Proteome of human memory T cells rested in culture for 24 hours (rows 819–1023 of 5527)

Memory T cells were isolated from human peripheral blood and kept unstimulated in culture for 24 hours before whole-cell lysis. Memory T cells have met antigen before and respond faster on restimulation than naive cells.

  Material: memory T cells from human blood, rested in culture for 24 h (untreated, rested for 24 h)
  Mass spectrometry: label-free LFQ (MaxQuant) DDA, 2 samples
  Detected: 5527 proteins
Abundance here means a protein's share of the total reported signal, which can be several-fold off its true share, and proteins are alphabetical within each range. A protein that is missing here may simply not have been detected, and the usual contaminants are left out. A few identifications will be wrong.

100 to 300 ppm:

| Gene name | Protein name |
| --- | --- |
| ABCF1 | ATP-binding cassette sub-family F member 1 |
| ACP1 | Low molecular weight phosphotyrosine protein phosphatase |
| ADK | Adenosine kinase |
| AGK | Acylglycerol kinase, mitochondrial |
| AGL | Glycogen debranching enzyme |
| AKR7A2 | Aflatoxin B1 aldehyde reductase member 2 |
| ALDH16A1 | Aldehyde dehydrogenase family 16 member A1 |
| AP1B1 | AP-1 complex subunit beta-1 |
| APBB1IP | Amyloid beta A4 precursor protein-binding family B member 1-interacting protein |
| APMAP | Adipocyte plasma membrane-associated protein |
| ARHGEF18 | Rho guanine nucleotide exchange factor 18 |
| ARPC5L | Actin-related protein 2/3 complex subunit 5-like protein |
| ATP5PF | ATP synthase peripheral stalk subunit F6, mitochondrial |
| BOLA2 | BolA-like protein 2 |
| BRCC3 | Lys-63-specific deubiquitinase BRCC36 |
| BTF3 | Transcription factor BTF3 |
| CAPG | Macrophage-capping protein |
| CBX5 | Chromobox protein homolog 5 |
| CC2D1A | Coiled-coil and C2 domain-containing protein 1A |
| CD247 | T-cell surface glycoprotein CD3 zeta chain |
| CD6 | T-cell differentiation antigen CD6 |
| CDC37 | Hsp90 co-chaperone Cdc37 |
| CMAS | N-acylneuraminate cytidylyltransferase |
| CNOT1 | CCR4-NOT transcription complex subunit 1 |
| COPS5 | COP9 signalosome complex subunit 5 |
| COPZ1 | Coatomer subunit zeta-1 |
| COX7A2 | Cytochrome c oxidase subunit 7A2, mitochondrial |
| CRLF3 | Cytokine receptor-like factor 3 |
| CTBP1 | C-terminal-binding protein 1 |
| CTSD | Cathepsin D |
| CUTC | Copper homeostasis protein cutC homolog |
| CYB5R3 | NADH-cytochrome b5 reductase 3 |
| DCTN2 | Dynactin subunit 2 |
| DDT/DDTL | D-dopachrome decarboxylase |
| DDX18 | ATP-dependent RNA helicase DDX18 |
| DDX19A/DDX19B | ATP-dependent RNA helicase DDX19A |
| DDX23 | Probable ATP-dependent RNA helicase DDX23 |
| DDX39A | ATP-dependent RNA helicase DDX39A |
| DLAT | Dihydrolipoyllysine-residue acetyltransferase component of pyruvate dehydrogenase complex, mitochondrial |
| DNAJB1 | DnaJ homolog subfamily B member 1 |
| DNAJC8 | DnaJ homolog subfamily C member 8 |
| DNAJC9 | DnaJ homolog subfamily C member 9 |
| DOK2 | Docking protein 2 |
| DPP3 | Dipeptidyl peptidase 3 |
| DSTN | Destrin |
| EIF1/EIF1B | Eukaryotic translation initiation factor 1 |
| EIF3K | Eukaryotic translation initiation factor 3 subunit K |
| EIF4B | Eukaryotic translation initiation factor 4B |
| EIF5B | Eukaryotic translation initiation factor 5B |
| EML2 | Echinoderm microtubule-associated protein-like 2 |
| ETHE1 | Persulfide dioxygenase ETHE1, mitochondrial |
| FAM107B | Protein FAM107B |
| FARSA | Phenylalanine--tRNA ligase alpha subunit |
| FGB | Fibrinogen beta chain |
| FGD3 | FYVE, RhoGEF and PH domain-containing protein 3 |
| FGG | Fibrinogen gamma chain |
| FH | Fumarate hydratase, mitochondrial |
| FHL1 | Four and a half LIM domains protein 1 |
| FKBP1A | Peptidyl-prolyl cis-trans isomerase FKBP1A |
| FKBP3 | Peptidyl-prolyl cis-trans isomerase FKBP3 |
| FKBP4 | Peptidyl-prolyl cis-trans isomerase FKBP4 |
| FUS | RNA-binding protein FUS |
| GALM | Galactose mutarotase |
| GARS1 | Glycine--tRNA ligase |
| GART | Trifunctional purine biosynthetic protein adenosine-3 |
| GBP2 | Guanylate-binding protein 2 |
| GIMAP7 | GTPase IMAP family member 7 |
| GNPDA1 | Glucosamine-6-phosphate deaminase 1 |
| GPSM3 | G-protein-signaling modulator 3 |
| GPX1 | Glutathione peroxidase 1 |
| GSN | Gelsolin |
| GSPT1 | Eukaryotic peptide chain release factor GTP-binding subunit ERF3A |
| HDHD2 | Haloacid dehalogenase-like hydrolase domain-containing protein 2 |
| HMGA1 | High mobility group protein HMG-I/HMG-Y |
| HNRNPH2 | Heterogeneous nuclear ribonucleoprotein H2 |
| HPRT1 | Hypoxanthine-guanine phosphoribosyltransferase |
| HSPH1 | Heat shock protein 105 kDa |
| HUWE1 | E3 ubiquitin-protein ligase HUWE1 |
| HYOU1 | Hypoxia up-regulated protein 1 |
| IGHG2 | Immunoglobulin heavy constant gamma 2 |
| IGHG3 | Immunoglobulin heavy constant gamma 3 |
| IMPA1 | Inositol monophosphatase 1 |
| IPO4 | Importin-4 |
| ISG20 | Interferon-stimulated gene 20 kDa protein |
| ITGAL | Integrin alpha-L |
| KIF5B | Kinesin-1 heavy chain |
| LANCL1 | Glutathione S-transferase LANCL1 |
| LARS1 | Leucine--tRNA ligase, cytoplasmic |
| LCP2 | Lymphocyte cytosolic protein 2 |
| LHPP | Phospholysine phosphohistidine inorganic pyrophosphate phosphatase |
| LIMD2 | LIM domain-containing protein 2 |
| LRBA | Lipopolysaccharide-responsive and beige-like anchor protein |
| LRRC47 | Leucine-rich repeat-containing protein 47 |
| LSM8 | U6 snRNA-associated Sm-like protein LSm8 |
| MAP2K2 | Dual specificity mitogen-activated protein kinase kinase 2 |
| MAT2B | Methionine adenosyltransferase 2 subunit beta |
| MTA2 | Metastasis-associated protein MTA2 |
| MX2 | Interferon-induced GTP-binding protein Mx2 |
| NAE1 | NEDD8-activating enzyme E1 regulatory subunit |
| NAGK | N-acetyl-D-glucosamine kinase |
| NASP | Nuclear autoantigenic sperm protein |
| NCKAP1L | Nck-associated protein 1-like |
| NDUFA10 | NADH dehydrogenase [ubiquinone] 1 alpha subcomplex subunit 10, mitochondrial |
| NDUFS2 | NADH dehydrogenase [ubiquinone] iron-sulfur protein 2, mitochondrial |
| NDUFS3 | NADH dehydrogenase [ubiquinone] iron-sulfur protein 3, mitochondrial |
| NDUFV1 | NADH dehydrogenase [ubiquinone] flavoprotein 1, mitochondrial |
| NEK9 | Serine/threonine-protein kinase Nek9 |
| NFKB2 | Nuclear factor NF-kappa-B p100 subunit |
| NIT2 | Omega-amidase NIT2 |
| NSFL1C | NSFL1 cofactor p47 |
| NSUN2 | RNA cytosine C(5)-methyltransferase NSUN2 |
| NUDT5 | ADP-sugar pyrophosphatase |
| NUP155 | Nuclear pore complex protein Nup155 |
| NUP205 | Nuclear pore complex protein Nup205 |
| NUP98 | Nuclear pore complex protein Nup98-Nup96 |
| OLA1 | Obg-like ATPase 1 |
| OPTN | Optineurin |
| OXSR1 | Serine/threonine-protein kinase OSR1 |
| PABPN1 | Polyadenylate-binding protein 2 |
| PACS1 | Phosphofurin acidic cluster sorting protein 1 |
| PCYOX1 | Prenylcysteine oxidase 1 |
| PDS5B | Sister chromatid cohesion protein PDS5 homolog B |
| PIK3CD | Phosphatidylinositol 4,5-bisphosphate 3-kinase catalytic subunit delta isoform |
| PLIN3 | Perilipin-3 |
| PLPBP | Pyridoxal phosphate homeostasis protein |
| PNN | Pinin |
| POLR2A | DNA-directed RNA polymerase II subunit RPB1 |
| POLR2B | DNA-directed RNA polymerase II subunit RPB2 |
| PPP1CB | Serine/threonine-protein phosphatase PP1-beta catalytic subunit |
| PPP2R2A | Serine/threonine-protein phosphatase 2A 55 kDa regulatory subunit B alpha isoform |
| PPP6R1 | Serine/threonine-protein phosphatase 6 regulatory subunit 1 |
| PRKAR2A | cAMP-dependent protein kinase type II-alpha regulatory subunit |
| PRKCB | Protein kinase C beta type |
| PRMT1 | Protein arginine N-methyltransferase 1 |
| PRPF31 | U4/U6 small nuclear ribonucleoprotein Prp31 |
| PRPF4 | U4/U6 small nuclear ribonucleoprotein Prp4 |
| PRPSAP2 | Phosphoribosyl pyrophosphate synthase-associated protein 2 |
| PSAP | Prosaposin |
| PSMB9 | Proteasome subunit beta type-9 |
| PSMD4 | 26S proteasome non-ATPase regulatory subunit 4 |
| PSMD8 | 26S proteasome non-ATPase regulatory subunit 8 |
| PXN | Paxillin |
| PYCARD | Apoptosis-associated speck-like protein containing a CARD |
| RAB14 | Ras-related protein Rab-14 |
| RAB1A | Ras-related protein Rab-1A |
| RAB6A/RAB6B | Ras-related protein Rab-6A |
| RAD21 | Double-strand-break repair protein rad21 homolog |
| RAD50 | DNA repair protein RAD50 |
| RARS1 | Arginine--tRNA ligase, cytoplasmic |
| RASSF2 | Ras association domain-containing protein 2 |
| RAVER1 | Ribonucleoprotein PTB-binding 1 |
| RBM25 | RNA-binding protein 25 |
| RCSD1 | CapZ-interacting protein |
| RIPOR2 | Rho family-interacting cell polarization regulator 2 |
| RNASET2 | Ribonuclease T2 |
| RNPEP | Aminopeptidase B |
| RO60 | RNA-binding protein RO60 |
| RPL28 | Large ribosomal subunit protein eL28 |
| RPL31 | Large ribosomal subunit protein eL31 |
| RPL35 | Large ribosomal subunit protein uL29 |
| RPS10 |  |
| RPS24 | Small ribosomal subunit protein eS24 |
| RPS27L | Ribosomal protein eS27-like |
| SARS2 | Serine--tRNA ligase, mitochondrial |
| SEC13 | Protein SEC13 homolog |
| SEC22B | Vesicle-trafficking protein SEC22b |
| SEC24C | Protein transport protein Sec24C |
| SEC31A | Protein transport protein Sec31A |
| SERPINA1 | Alpha-1-antitrypsin |
| SH3BGRL | Adapter SH3BGRL |
| SKP1 | S-phase kinase-associated protein 1 |
| SMARCA5 | SWI/SNF-related matrix-associated actin-dependent regulator of chromatin subfamily A member 5 |
| SNX2 | Sorting nexin-2 |
| SRP72 | Signal recognition particle subunit SRP72 |
| SRSF10 | Serine/arginine-rich splicing factor 10 |
| SRSF6 | Serine/arginine-rich splicing factor 6 |
| STAG2 | Cohesin subunit SA-2 |
| STAT3 | Signal transducer and activator of transcription 3 |
| STK24 | Serine/threonine-protein kinase 24 |
| STK26 | Serine/threonine-protein kinase 26 |
| STRN | Striatin |
| SUCLA2 | Succinate--CoA ligase [ADP-forming] subunit beta, mitochondrial |
| SUMO2 | Small ubiquitin-related modifier 2 |
| SUPT5H | Transcription elongation factor SPT5 |
| SYNE1 | Nesprin-1 |
| TAPBP | Tapasin |
| TARS1 | Threonine--tRNA ligase 1, cytoplasmic |
| TBC1D10C | Carabin |
| THYN1 | Thymocyte nuclear protein 1 |
| TKFC | Triokinase/FMN cyclase |
| TNFAIP8 | Tumor necrosis factor alpha-induced protein 8 |
| TOP2B | DNA topoisomerase 2-beta |
| TRADD | Tumor necrosis factor receptor type 1-associated DEATH domain protein |
| TTLL12 | Tubulin--tyrosine ligase-like protein 12 |
| U2SURP | U2 snRNP-associated SURP motif-containing protein |
| UBLCP1 | Ubiquitin-like domain-containing CTD phosphatase 1 |
| UFL1 | E3 UFM1-protein ligase 1 |
| USO1 | General vesicular transport factor p115 |
| USP24 | Ubiquitin carboxyl-terminal hydrolase 24 |
| USP9X | Ubiquitin carboxyl-terminal hydrolase 9X |
| VPS29 | Vacuolar protein sorting-associated protein 29 |
| WDR82 | WD repeat-containing protein 82 |
| XRN2 | 5'-3' exoribonuclease 2 |
| YBX1 | Y-box-binding protein 1 |
| YWHAH | 14-3-3 protein eta |